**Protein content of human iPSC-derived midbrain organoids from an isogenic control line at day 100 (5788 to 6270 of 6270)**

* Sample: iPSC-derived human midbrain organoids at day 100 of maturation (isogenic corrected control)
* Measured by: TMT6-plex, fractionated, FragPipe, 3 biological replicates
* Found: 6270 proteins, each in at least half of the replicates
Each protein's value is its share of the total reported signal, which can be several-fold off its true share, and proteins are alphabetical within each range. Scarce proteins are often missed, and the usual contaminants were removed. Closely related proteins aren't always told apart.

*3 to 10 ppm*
gene	accession	protein
AAAS	Q9NRG9	Aladin
ACOX2	Q99424	Peroxisomal acyl-coenzyme A oxidase 2
ADAM12	O43184	Disintegrin and metalloproteinase domain-containing protein 12
ADGRA3	Q8IWK6	Adhesion G protein-coupled receptor A3
ADGRL1	O94910	Adhesion G protein-coupled receptor L1
AGTPBP1	Q9UPW5	Cytosolic carboxypeptidase 1
AK5	Q9Y6K8	Adenylate kinase isoenzyme 5
AK6	Q9Y3D8	Adenylate kinase isoenzyme 6
AKAP10	O43572	A-kinase anchor protein 10, mitochondrial
ANKRD1	Q15327	Ankyrin repeat domain-containing protein 1
ANKRD11	Q6UB99	Ankyrin repeat domain-containing protein 11
ARHGAP10	A1A4S6	Rho GTPase-activating protein 10
ARHGAP22	Q7Z5H3	Rho GTPase-activating protein 22
ARHGEF9	O43307	Rho guanine nucleotide exchange factor 9
ARL14EP	Q8N8R7	ARL14 effector protein
ARL6	Q9H0F7	ADP-ribosylation factor-like protein 6
ARRB2	P32121	Beta-arrestin-2
ASB1	Q9Y576	Ankyrin repeat and SOCS box protein 1
ATF7IP	Q6VMQ6	Activating transcription factor 7-interacting protein 1
ATP11B	Q9Y2G3	Phospholipid-transporting ATPase IF
ATP5MF	P56134	ATP synthase F(0) complex subunit f, mitochondrial
ATP6V0A2	Q9Y487	V-type proton ATPase 116 kDa subunit a 2
BCL9L	Q86UU0	B-cell CLL/lymphoma 9-like protein
BLTP2	Q14667	Bridge-like lipid transfer protein family member 2
BLTP3B	A0JNW5	Bridge-like lipid transfer protein family member 3B
BMI1	P35226	Polycomb complex protein BMI-1
BMS1	Q14692	Ribosome biogenesis protein BMS1 homolog
BRD8	Q9H0E9	Bromodomain-containing protein 8
CACTIN	Q8WUQ7	Splicing factor Cactin
CASC3	O15234	Protein CASC3
CBLB	Q13191	E3 ubiquitin-protein ligase CBL-B
CBX6	O95503	Chromobox protein homolog 6
CCDC141	Q6ZP82	Coiled-coil domain-containing protein 141
CCM2	Q9BSQ5	Cerebral cavernous malformations 2 protein
CCND3	P30281	G1/S-specific cyclin-D3
CCNT1	O60563	Cyclin-T1
CCP110	O43303	Centriolar coiled-coil protein of 110 kDa
CD46	P15529	Membrane cofactor protein
CD99L2	Q8TCZ2	CD99 antigen-like protein 2
CDH6	P55285	Cadherin-6
CDK5RAP1	Q96SZ6	Mitochondrial tRNA methylthiotransferase CDK5RAP1
CDK7	P50613	Cyclin-dependent kinase 7
CEP44	Q9C0F1	Centrosomal protein of 44 kDa
CHKA	P35790	Choline kinase alpha
CHTOP	Q9Y3Y2	Chromatin target of PRMT1 protein
CIT	O14578	Citron Rho-interacting kinase
CIZ1	Q9ULV3	Cip1-interacting zinc finger protein
CLCN5	P51795	H(+)/Cl(-) exchange transporter 5
COA7	Q96BR5	Cytochrome c oxidase assembly factor 7
COL4A5	P29400	Collagen alpha-5(IV) chain
COMMD1	Q8N668	COMM domain-containing protein 1
COQ8B	Q96D53	Atypical kinase COQ8B, mitochondrial
CPM	P14384	Carboxypeptidase M
CPTP	Q5TA50	Ceramide-1-phosphate transfer protein
CREBBP	Q92793	CREB-binding protein
CST3	P01034	Cystatin-C
CTU1	Q7Z7A3	Cytoplasmic tRNA 2-thiolation protein 1
CWF19L1	Q69YN2	CWF19-like protein 1
DAPK3	O43293	Death-associated protein kinase 3
DBI	P07108	Acyl-CoA-binding protein
DCAF6	Q58WW2	DDB1- and CUL4-associated factor 6
DDHD1	Q8NEL9	Phospholipase DDHD1
DDX52	Q9Y2R4	Probable ATP-dependent RNA helicase DDX52
DEGS1	O15121	Sphingolipid delta(4)-desaturase DES1
DHPS	P49366	Deoxyhypusine synthase
DIP2A	Q14689	Disco-interacting protein 2 homolog A
DOCK4	Q8N1I0	Dedicator of cytokinesis protein 4
DOCK5	Q9H7D0	Dedicator of cytokinesis protein 5
DUS3L	Q96G46	tRNA-dihydrouridine(47) synthase [NAD(P)(+)]-like
ECI1	P42126	Enoyl-CoA delta isomerase 1, mitochondrial
EDEM3	Q9BZQ6	ER degradation-enhancing alpha-mannosidase-like protein 3
EED	O75530	Polycomb protein EED
EFNB2	P52799	Ephrin-B2
ELAPOR2	A8MWY0	Endosome/lysosome-associated apoptosis and autophagy regulator family member 2
ELN	P15502	Elastin
EPHA4	P54764	Ephrin type-A receptor 4
ERO1B	Q86YB8	ERO1-like protein beta
ESS2	Q96DF8	Splicing factor ESS-2 homolog
EXOSC5	Q9NQT4	Exosome complex component RRP46
EXOSC7	Q15024	Exosome complex component RRP42
FA2H	Q7L5A8	Fatty acid 2-hydroxylase
FAM234A	Q9H0X4	Protein FAM234A
FBXL2	Q9UKC9	F-box/LRR-repeat protein 2
FBXO30	Q8TB52	F-box only protein 30
FBXO4	Q9UKT5	F-box only protein 4
FGF7	P21781	Fibroblast growth factor 7
FLVCR2	Q9UPI3	Choline/ethanolamine transporter FLVCR2
FLYWCH2	Q96CP2	FLYWCH family member 2
GAS2L3	Q86XJ1	GAS2-like protein 3
GDPGP1	Q6ZNW5	GDP-D-glucose phosphorylase 1
GFOD1	Q9NXC2	Glucose-fructose oxidoreductase domain-containing protein 1
GLS2	Q9UI32	Glutaminase liver isoform, mitochondrial
GLUD2	P49448	Glutamate dehydrogenase 2, mitochondrial
GPR180	Q86V85	Integral membrane protein GPR180
GPRC5C	Q9NQ84	G-protein coupled receptor family C group 5 member C
GREM2	Q9H772	Gremlin-2
GRK6	P43250	G protein-coupled receptor kinase 6
GSE1	Q14687	Genetic suppressor element 1
GTDC1	Q4AE62	tRNA-queuosine alpha-mannosyltransferase
HCLS1	P14317	Hematopoietic lineage cell-specific protein
HDAC7	Q8WUI4	Histone deacetylase 7
HDAC8	Q9BY41	Histone deacetylase 8
HGSNAT	Q68CP4	Heparan-alpha-glucosaminide N-acetyltransferase
HIP1R	O75146	Huntingtin-interacting protein 1-related protein
HMOX1	P09601	Heme oxygenase 1
HYCC1	Q9BYI3	Hyccin
ICMT	O60725	Protein-S-isoprenylcysteine O-methyltransferase
IFITM1	P13164	Interferon-induced transmembrane protein 1
IFT88	Q13099	Intraflagellar transport protein 88 homolog
IGFBP4	P22692	Insulin-like growth factor-binding protein 4
IL17D	Q8TAD2	Interleukin-17D
INTS7	Q9NVH2	Integrator complex subunit 7
INTS9	Q9NV88	Integrator complex subunit 9
IPO11	Q9UI26	Importin-11
ISY1	Q9ULR0	Pre-mRNA-splicing factor ISY1 homolog
ITGB1BP2	Q9UKP3	Integrin beta-1-binding protein 2
ITPKB	P27987	Inositol-trisphosphate 3-kinase B
JAM2	P57087	Junctional adhesion molecule B
JMY	Q8N9B5	Junction-mediating and -regulatory protein
KANK1	Q14678	KN motif and ankyrin repeat domain-containing protein 1
KAT5	Q92993	Histone acetyltransferase KAT5
KAZN	Q674X7	Kazrin
KDM4B	O94953	Lysine-specific demethylase 4B
KIF15	Q9NS87	Kinesin-like protein KIF15
KIF23	Q02241	Kinesin-like protein KIF23
KLHL31	Q9H511	Kelch-like protein 31
KLHL36	Q8N4N3	Kelch-like protein 36
LAMTOR1	Q6IAA8	Ragulator complex protein LAMTOR1
LAMTOR3	Q9UHA4	Ragulator complex protein LAMTOR3
LFNG	Q8NES3	Beta-1,3-N-acetylglucosaminyltransferase lunatic fringe
LGALS7	P47929	Galectin-7
LIG4	P49917	DNA ligase 4
LIMS3	P0CW19	LIM and senescent cell antigen-like-containing domain protein 3
LIN28B	Q6ZN17	Protein lin-28 homolog B
LIX1L	Q8IVB5	LIX1-like protein
LMTK2	Q8IWU2	Serine/threonine-protein kinase LMTK2
LRRC1	Q9BTT6	Leucine-rich repeat-containing protein 1
LRRC8A	Q8IWT6	Volume-regulated anion channel subunit LRRC8A
LSM14B	Q9BX40	Protein LSM14 homolog B
LY75	O60449	Lymphocyte antigen 75
LYSMD3	Q7Z3D4	LysM and putative peptidoglycan-binding domain-containing protein 3
MAFK	O60675	Transcription factor MafK
MALT1	Q9UDY8	Mucosa-associated lymphoid tissue lymphoma translocation protein 1
MAP4K2	Q12851	Mitogen-activated protein kinase kinase kinase kinase 2
MARK4	Q96L34	MAP/microtubule affinity-regulating kinase 4
MAU2	Q9Y6X3	MAU2 chromatid cohesion factor homolog
MCC	P23508	Colorectal mutant cancer protein
MCRS1	Q96EZ8	Microspherule protein 1
MEF2C	Q06413	Myocyte-specific enhancer factor 2C
MEGF9	Q9H1U4	Multiple epidermal growth factor-like domains protein 9
MERTK	Q12866	Tyrosine-protein kinase Mer
MFN1	Q8IWA4	Mitofusin-1
MGAT4B	Q9UQ53	Alpha-1,3-mannosyl-glycoprotein 4-beta-N-acetylglucosaminyltransferase B
MGAT5	Q09328	Alpha-1,6-mannosylglycoprotein 6-beta-N-acetylglucosaminyltransferase A
MICU2	Q8IYU8	Calcium uptake protein 2, mitochondrial
MICU3	Q86XE3	Calcium uptake protein 3, mitochondrial
MIS12	Q9H081	Protein MIS12 homolog
MNAT1	P51948	CDK-activating kinase assembly factor MAT1
MRPL28	Q13084	Large ribosomal subunit protein bL28m
MRPL4	Q9BYD3	Large ribosomal subunit protein uL4m
MRPS6	P82932	Small ribosomal subunit protein bS6m
MTFMT	Q96DP5	Methionyl-tRNA formyltransferase, mitochondrial
MTM1	Q13496	Myotubularin
MTMR12	Q9C0I1	Myotubularin-related protein 12
MTMR2	Q13614	Phosphatidylinositol-3,5-bisphosphate 3-phosphatase MTMR2
MTMR7	Q9Y216	Phosphatidylinositol-3-phosphate phosphatase MTMR7
MYH1	P12882	Myosin-1
MYH13	Q9UKX3	Myosin-13
MYL4	P12829	Myosin light chain 4
NCAPH	Q15003	Condensin complex subunit 2
NCAPH2	Q6IBW4	Condensin-2 complex subunit H2
NDUFB11	Q9NX14	NADH dehydrogenase [ubiquinone] 1 beta subcomplex subunit 11, mitochondrial
NDUFB7	P17568	NADH dehydrogenase [ubiquinone] 1 beta subcomplex subunit 7
NEMP1	O14524	Nuclear envelope integral membrane protein 1
NEURL4	Q96JN8	Neuralized-like protein 4
NFAT5	O94916	Nuclear factor of activated T-cells 5
NFYA	P23511	Nuclear transcription factor Y subunit alpha
NHLRC3	Q5JS37	NHL repeat-containing protein 3
NOB1	Q9ULX3	RNA-binding protein NOB1
NOL3	O60936	Nucleolar protein 3
NOL4L	Q96MY1	Nucleolar protein 4-like
NSL1	Q96IY1	Kinetochore-associated protein NSL1 homolog
ODF2	Q5BJF6	Outer dense fiber protein 2
ORC2	Q13416	Origin recognition complex subunit 2
OSBP2	Q969R2	Oxysterol-binding protein 2
P2RX4	Q99571	P2X purinoceptor 4
PALM3	A6NDB9	Paralemmin-3
PAM	P19021	Peptidyl-glycine alpha-amidating monooxygenase
PARP16	Q8N5Y8	Protein mono-ADP-ribosyltransferase PARP16
PCDH10	Q9P2E7	Protocadherin-10
PCDHAC2	Q9Y5I4	Protocadherin alpha-C2
PCDHGA11	Q9Y5H2	Protocadherin gamma-A11
PCF11	O94913	Pre-mRNA cleavage complex 2 protein Pcf11
PEAR1	Q5VY43	Platelet endothelial aggregation receptor 1
PEX1	O43933	Peroxisomal ATPase PEX1
PFKFB3	Q16875	6-phosphofructo-2-kinase/fructose-2,6-bisphosphatase 3
PHACTR4	Q8IZ21	Phosphatase and actin regulator 4
PHC1	P78364	Polyhomeotic-like protein 1
PIBF1	Q8WXW3	Progesterone-induced-blocking factor 1
PIGO	Q8TEQ8	GPI ethanolamine phosphate transferase 3, catalytic subunit
PIGR	P01833	Polymeric immunoglobulin receptor
PIGX	Q8TBF5	GPI alpha-1,4-mannosyltransferase I, stabilizing subunit
PLEKHA3	Q9HB20	Pleckstrin homology domain-containing family A member 3
PLIN4	Q96Q06	Perilipin-4
PLXNB1	O43157	Plexin-B1
PMEL	P40967	Melanocyte protein PMEL
PMS2	P54278	Mismatch repair endonuclease PMS2
POTEF	A5A3E0	POTE ankyrin domain family member F
PPFIA4	O75335	Liprin-alpha-4
PPFIBP2	Q8ND30	Liprin-beta-2
PPP2R5B	Q15173	Serine/threonine-protein phosphatase 2A 56 kDa regulatory subunit beta isoform
PRMT7	Q9NVM4	Protein arginine N-methyltransferase 7
PRPF40B	Q6NWY9	Pre-mRNA-processing factor 40 homolog B
PRR12	Q9ULL5	Proline-rich protein 12
PSMB9	P28065	Proteasome subunit beta type-9
PTGS1	P23219	Prostaglandin G/H synthase 1
PTPDC1	A2A3K4	Protein tyrosine phosphatase domain-containing protein 1
PTPRK	Q15262	Receptor-type tyrosine-protein phosphatase kappa
QSER1	Q2KHR3	Glutamine and serine-rich protein 1
RAB9B	Q9NP90	Ras-related protein Rab-9B
RECQL5	O94762	ATP-dependent DNA helicase Q5
RELB	Q01201	Transcription factor RelB
RELL1	Q8IUW5	RELT-like protein 1
RIOX2	Q8IUF8	Ribosomal oxygenase 2
RNASE4	P34096	Ribonuclease 4
RNF170	Q96K19	E3 ubiquitin-protein ligase RNF170
RPA3	P35244	Replication protein A 14 kDa subunit
RPAP2	Q8IXW5	Putative RNA polymerase II subunit B1 CTD phosphatase RPAP2
RSC1A1	Q92681	Regulatory solute carrier protein family 1 member 1
S100A16	Q96FQ6	Protein S100-A16
SCAMP2	O15127	Secretory carrier-associated membrane protein 2
SELENOS	Q9BQE4	Selenoprotein S
SENP1	Q9P0U3	Sentrin-specific protease 1
SETD2	Q9BYW2	Histone-lysine N-methyltransferase SETD2
SFT2D3	Q587I9	Vesicle transport protein SFT2C
SGCA	Q16586	Alpha-sarcoglycan
SGTB	Q96EQ0	Small glutamine-rich tetratricopeptide repeat-containing protein beta
SH2B1	Q9NRF2	SH2B adapter protein 1
SH3GL2	Q99962	Endophilin-A1
SHANK2	Q9UPX8	SH3 and multiple ankyrin repeat domains protein 2
SIN3B	O75182	Paired amphipathic helix protein Sin3b
SKI	P12755	Ski oncogene
SLC20A2	Q08357	Sodium-dependent phosphate transporter 2
SLC26A11	Q86WA9	Sodium-independent sulfate anion transporter
SLC39A14	Q15043	Metal cation symporter ZIP14
SLC9A1	P19634	Sodium/hydrogen exchanger 1
SNIP1	Q8TAD8	Smad nuclear-interacting protein 1
SPECC1	Q5M775	Cytospin-B
SPEN	Q96T58	Msx2-interacting protein
SPNS1	Q9H2V7	Protein spinster homolog 1
SPTY2D1	Q68D10	Protein SPT2 homolog
SRCAP	Q6ZRS2	Helicase SRCAP
ST6GALNAC5	Q9BVH7	Alpha-N-acetylgalactosaminide alpha-2,6-sialyltransferase 5
ST8SIA1	Q92185	Alpha-N-acetylneuraminide alpha-2,8-sialyltransferase
SYDE2	Q5VT97	Rho GTPase-activating protein SYDE2
SZT2	Q5T011	KICSTOR complex protein SZT2
TAF2	Q6P1X5	Transcription initiation factor TFIID subunit 2
TAF6	P49848	Transcription initiation factor TFIID subunit 6
TBC1D8B	Q0IIM8	TBC1 domain family member 8B
TBX15	Q96SF7	T-box transcription factor TBX15
TCEAL1	Q15170	Transcription elongation factor A protein-like 1
THBD	P07204	Thrombomodulin
THNSL2	Q86YJ6	Threonine synthase-like 2
TMEM230	Q96A57	Transmembrane protein 230
TMEM38B	Q9NVV0	Trimeric intracellular cation channel type B
TMT1A	Q9H8H3	Thiol S-methyltransferase TMT1A
TOR1B	O14657	Torsin-1B
TPRKB	Q9Y3C4	EKC/KEOPS complex subunit TPRKB
TRADD	Q15628	Tumor necrosis factor receptor type 1-associated DEATH domain protein
TRAF6	Q9Y4K3	TNF receptor-associated factor 6
TRIM9	Q9C026	E3 ubiquitin-protein ligase TRIM9
TSPAN14	Q8NG11	Tetraspanin-14
TSSC4	Q9Y5U2	U5 small nuclear ribonucleoprotein TSSC4
TTC9C	Q8N5M4	Tetratricopeptide repeat protein 9C
TUBA8	Q9NY65	Tubulin alpha-8 chain
TULP3	O75386	Tubby-related protein 3
UBL4A	P11441	Ubiquitin-like protein 4A
UBP1	Q9NZI7	Upstream-binding protein 1
UBTD2	Q8WUN7	Ubiquitin domain-containing protein 2
ULK3	Q6PHR2	Serine/threonine-protein kinase ULK3
URB2	Q14146	Unhealthy ribosome biogenesis protein 2 homolog
UROD	P06132	Uroporphyrinogen decarboxylase
USP35	Q9P2H5	Ubiquitin carboxyl-terminal hydrolase 35
WDR55	Q9H6Y2	WD repeat-containing protein 55
WDR74	Q6RFH5	WD repeat-containing protein 74
WDTC1	Q8N5D0	WD and tetratricopeptide repeats protein 1
WNT5B	Q9H1J7	Protein Wnt-5b
WWC3	Q9ULE0	Protein WWC3
WWP2	O00308	NEDD4-like E3 ubiquitin-protein ligase WWP2
XPNPEP2	O43895	Xaa-Pro aminopeptidase 2
ZDHHC6	Q9H6R6	Palmitoyltransferase ZDHHC6
ZFP37	Q9Y6Q3	Zinc finger protein 37 homolog
ZNF574	Q6ZN55	Zinc finger protein 574
ZNF629	Q9UEG4	Zinc finger protein 629
ZNF787	Q6DD87	Zinc finger protein 787

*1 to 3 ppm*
symbol	protein id	name
ACBD6	Q9BR61	Acyl-CoA-binding domain-containing protein 6
ADAMTSL3	P82987	ADAMTS-like protein 3
ADCY9	O60503	Adenylate cyclase type 9
AFG1L	Q8WV93	AFG1-like ATPase
AHDC1	Q5TGY3	Transcription factor Gibbin
AKAP11	Q9UKA4	A-kinase anchor protein 11
AKAP6	Q13023	A-kinase anchor protein 6
ALS2	Q96Q42	Alsin
AMN1	Q8IY45	Protein AMN1 homolog
ARAF	P10398	Serine/threonine-protein kinase A-Raf
ARHGAP26	Q9UNA1	Rho GTPase-activating protein 26
ARHGEF18	Q6ZSZ5	Rho guanine nucleotide exchange factor 18
ARL15	Q9NXU5	ADP-ribosylation factor-like protein 15
ARMCX4	Q5H9R4	Armadillo repeat-containing X-linked protein 4
ATG4B	Q9Y4P1	Cysteine protease ATG4B
ATP5PF	P18859	ATP synthase peripheral stalk subunit F6, mitochondrial
ATXN7L3B	Q96GX2	Ataxin-7-like protein 3B
AVL9	Q8NBF6	Late secretory pathway protein AVL9 homolog
AZI2	Q9H6S1	5-azacytidine-induced protein 2
BACH1	O14867	Transcription regulator protein BACH1
BACH2	Q9BYV9	Transcription regulator protein BACH2
BBS9	Q3SYG4	Protein PTHB1
BEND5	Q7L4P6	BEN domain-containing protein 5
BMP2K	Q9NSY1	BMP-2-inducible protein kinase
BRI3BP	Q8WY22	BRI3-binding protein
C12orf54	Q6X4T0	Uncharacterized protein C12orf54
C1orf174	Q8IYL3	UPF0688 protein C1orf174
C1QL1	O75973	C1q-related factor
CAB39L	Q9H9S4	Calcium-binding protein 39-like
CALB2	P22676	Calretinin
CANT1	Q8WVQ1	Soluble calcium-activated nucleotidase 1
CD302	Q8IX05	CD302 antigen
CDAN1	Q8IWY9	Codanin-1
CELSR2	Q9HCU4	Cadherin EGF LAG seven-pass G-type receptor 2
CEMIP	Q8WUJ3	Cell migration-inducing and hyaluronan-binding protein
CHP1	Q99653	Calcineurin B homologous protein 1
CHSY3	Q70JA7	Chondroitin sulfate synthase 3
CLUAP1	Q96AJ1	Clusterin-associated protein 1
CNNM4	Q6P4Q7	Metal transporter CNNM4
COMMD4	Q9H0A8	COMM domain-containing protein 4
DACT3	Q96B18	Dapper homolog 3
DAPK1	P53355	Death-associated protein kinase 1
DDX31	Q9H8H2	ATP-dependent DNA helicase DDX31
DHRSX	Q8N5I4	Polyprenol dehydrogenase
DNAJC16	Q9Y2G8	DnaJ homolog subfamily C member 16
DNER	Q8NFT8	Delta and Notch-like epidermal growth factor-related receptor
DOP1B	Q9Y3R5	Protein DOP1B
DPP6	P42658	A-type potassium channel modulatory protein DPP6
EIF1B	O60739	Eukaryotic translation initiation factor 1b
ELF2	Q15723	ETS-related transcription factor Elf-2
ERAP2	Q6P179	Endoplasmic reticulum aminopeptidase 2
EXOSC2	Q13868	Exosome complex component RRP4
FAM177A1	Q8N128	Protein FAM177A1
FAM20A	Q96MK3	Pseudokinase FAM20A
FAP	Q12884	Prolyl endopeptidase FAP
FASTKD2	Q9NYY8	FAST kinase domain-containing protein 2, mitochondrial
FBXL17	Q9UF56	F-box/LRR-repeat protein 17
FBXL8	Q96CD0	F-box/LRR-repeat protein 8
FBXO45	P0C2W1	F-box/SPRY domain-containing protein 1
GAR1	Q9NY12	H/ACA ribonucleoprotein complex subunit 1
GAREM1	Q9H706	GRB2-associated and regulator of MAPK protein 1
GSDMD	P57764	Gasdermin-D
HDDC2	Q7Z4H3	5'-deoxynucleotidase HDDC2
HIVEP2	P31629	Transcription factor HIVEP2
IDS	P22304	Iduronate 2-sulfatase
IL17B	Q9UHF5	Interleukin-17B
IMP3	Q9NV31	U3 small nucleolar ribonucleoprotein protein IMP3
INTS2	Q9H0H0	Integrator complex subunit 2
IQGAP3	Q86VI3	Ras GTPase-activating-like protein IQGAP3
IRF6	O14896	Interferon regulatory factor 6
ITIH6	Q6UXX5	Inter-alpha-trypsin inhibitor heavy chain H6
ITPK1	Q13572	Inositol-tetrakisphosphate 1-kinase
ITPRIP	Q8IWB1	Inositol 1,4,5-trisphosphate receptor-interacting protein
KCNA2	P16389	Potassium voltage-gated channel subfamily A member 2
KHDC4	Q7Z7F0	KH homology domain-containing protein 4
KIF3C	O14782	Kinesin-like protein KIF3C
LAMTOR2	Q9Y2Q5	Ragulator complex protein LAMTOR2
LGALS8	O00214	Galectin-8
LIPG	Q9Y5X9	Endothelial lipase
LRATD2	Q96KN1	Protein LRATD2
LRCH2	Q5VUJ6	Leucine-rich repeat and calponin homology domain-containing protein 2
MAF	O75444	Transcription factor Maf
MAP9	Q49MG5	Microtubule-associated protein 9
MBIP	Q9NS73	MAP3K12-binding inhibitory protein 1
MBTPS1	Q14703	Membrane-bound transcription factor site-1 protease
MED12	Q93074	Mediator of RNA polymerase II transcription subunit 12
MFSD8	Q8NHS3	Major facilitator superfamily domain-containing protein 8
MGST2	Q99735	Microsomal glutathione S-transferase 2
MINDY1	Q8N5J2	Ubiquitin carboxyl-terminal hydrolase MINDY-1
MTG1	Q9BT17	Mitochondrial ribosome-associated GTPase 1
MYO9A	B2RTY4	Unconventional myosin-IXa
NDUFB9	Q9Y6M9	NADH dehydrogenase [ubiquinone] 1 beta subcomplex subunit 9
NDUFS8	O00217	NADH dehydrogenase [ubiquinone] iron-sulfur protein 8, mitochondrial
NEPRO	Q6NW34	Nucleolus and neural progenitor protein
NLGN4X	Q8N0W4	Neuroligin-4, X-linked
NLRP2	Q9NX02	NACHT, LRR and PYD domains-containing protein 2
NPRL2	Q8WTW4	GATOR1 complex protein NPRL2
NUDT1	P36639	Oxidized purine nucleoside triphosphate hydrolase
OSGEPL1	Q9H4B0	tRNA N6-adenosine threonylcarbamoyltransferase, mitochondrial
PAMR1	Q6UXH9	Inactive serine protease PAMR1
PAXX	Q9BUH6	Protein PAXX
PCDHB5	Q9Y5E4	Protocadherin beta-5
PDZRN3	Q9UPQ7	E3 ubiquitin-protein ligase PDZRN3
PKLR	P30613	Pyruvate kinase PKLR
PLA2G6	O60733	85/88 kDa calcium-independent phospholipase A2
PLEKHF1	Q96S99	Pleckstrin homology domain-containing family F member 1
POLR2M	P0CAP2	DNA-directed RNA polymerase II subunit GRINL1A
POLR3GL	Q9BT43	DNA-directed RNA polymerase III subunit RPC7-like
PPP1R12B	O60237	Protein phosphatase 1 regulatory subunit 12B
PRKAB1	Q9Y478	5'-AMP-activated protein kinase subunit beta-1
PROCR	Q9UNN8	Endothelial protein C receptor
PTPRM	P28827	Receptor-type tyrosine-protein phosphatase mu
PUDP	Q08623	Pseudouridine-5'-phosphatase
RBFA	Q8N0V3	Putative ribosome-binding factor A, mitochondrial
RCC1L	Q96I51	RCC1-like G exchanging factor-like protein
RERE	Q9P2R6	Arginine-glutamic acid dipeptide repeats protein
RERG	Q96A58	Ras-related and estrogen-regulated growth inhibitor
RHOBTB3	O94955	Rho-related BTB domain-containing protein 3
RNASEH2A	O75792	Ribonuclease H2 subunit A
RNF113A	O15541	E3 ubiquitin-protein ligase RNF113A
RNF7	Q9UBF6	RING-box protein 2
RPUSD2	Q8IZ73	Pseudouridylate synthase RPUSD2
RRP7A	Q9Y3A4	Ribosomal RNA-processing protein 7 homolog A
RUNDC3A	Q59EK9	RUN domain-containing protein 3A
SAP130	Q9H0E3	Histone deacetylase complex subunit SAP130
SCARB1	Q8WTV0	Scavenger receptor class B member 1
SEC14L2	O76054	SEC14-like protein 2
SEMA3F	Q13275	Semaphorin-3F
SEMG1	P04279	Semenogelin-1
SIAH1	Q8IUQ4	E3 ubiquitin-protein ligase SIAH1
SLC25A15	Q9Y619	Mitochondrial ornithine transporter 1
SLC2A13	Q96QE2	Proton myo-inositol cotransporter
SMARCAL1	Q9NZC9	SWI/SNF-related matrix-associated actin-dependent regulator of chromatin subfamily A-like protein 1
SMG7	Q92540	Nonsense-mediated mRNA decay factor SMG7
SNRPE	P62304	Small nuclear ribonucleoprotein E
SNX16	P57768	Sorting nexin-16
SNX29	Q8TEQ0	Sorting nexin-29
SOAT1	P35610	Sterol O-acyltransferase 1
SP1	P08047	Transcription factor Sp1
SQLE	Q14534	Squalene monooxygenase
SRF	P11831	Serum response factor
ST3GAL4	Q11206	CMP-N-acetylneuraminate-beta-galactosamide-alpha-2,3-sialyltransferase 4
STEAP4	Q687X5	Metalloreductase STEAP4
SUGP1	Q8IWZ8	SURP and G-patch domain-containing protein 1
SUMF1	Q8NBK3	Formylglycine-generating enzyme
SYNGR1	O43759	Synaptogyrin-1
TADA3	O75528	Transcriptional adapter 3
TAPBP	O15533	Tapasin
TBC1D20	Q96BZ9	TBC1 domain family member 20
TIMM23	O14925	Mitochondrial import inner membrane translocase subunit Tim23
TPRG1L	Q5T0D9	Tumor protein p63-regulated gene 1-like protein
TPX2	Q9ULW0	Targeting protein for Xklp2
TRIM26	Q12899	Tripartite motif-containing protein 26
UTP3	Q9NQZ2	Something about silencing protein 10
VIT	Q6UXI7	Vitrin
WDR89	Q96FK6	WD repeat-containing protein 89
XPR1	Q9UBH6	Solute carrier family 53 member 1
ZFYVE16	Q7Z3T8	Zinc finger FYVE domain-containing protein 16
ZFYVE21	Q9BQ24	Zinc finger FYVE domain-containing protein 21
ZNF830	Q96NB3	Zinc finger protein 830

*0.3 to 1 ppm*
gene name	accession	protein name
AKTIP	Q9H8T0	AKT-interacting protein
AMOT	Q4VCS5	Angiomotin
ATAD2	Q6PL18	ATPase family AAA domain-containing protein 2
BORCS6	Q96GS4	BLOC-1-related complex subunit 6
C11orf54	Q9H0W9	Ester hydrolase C11orf54
FAM20C	Q8IXL6	Extracellular serine/threonine protein kinase FAM20C
FGD1	P98174	FYVE, RhoGEF and PH domain-containing protein 1
FPGT	O14772	Fucose-1-phosphate guanylyltransferase
HSPA6	P17066	Heat shock 70 kDa protein 6
KIAA1671	Q9BY89	Uncharacterized protein KIAA1671
MED24	O75448	Mediator of RNA polymerase II transcription subunit 24
MYL5	Q02045	Myosin light chain 5
NFX1	Q12986	Transcriptional repressor NF-X1
NHEJ1	Q9H9Q4	Non-homologous end-joining factor 1
NUP35	Q8NFH5	Nucleoporin NUP35
PARD6G	Q9BYG4	Partitioning defective 6 homolog gamma
PTPN14	Q15678	Tyrosine-protein phosphatase non-receptor type 14
RAB27B	O00194	Ras-related protein Rab-27B
ROGDI	Q9GZN7	Protein rogdi homolog
SCML2	Q9UQR0	Sex comb on midleg-like protein 2
SCUBE1	Q8IWY4	Signal peptide, CUB and EGF-like domain-containing protein 1
SLC39A11	Q8N1S5	Zinc transporter ZIP11
SUSD2	Q9UGT4	Sushi domain-containing protein 2
TMEM132E	Q6IEE7	Transmembrane protein 132E
TMEM175	Q9BSA9	Endosomal/lysosomal proton channel TMEM175
TRIL	Q7L0X0	TLR4 interactor with leucine rich repeats
ZEB1	P37275	Zinc finger E-box-binding homeobox 1
ZFYVE26	Q68DK2	Zinc finger FYVE domain-containing protein 26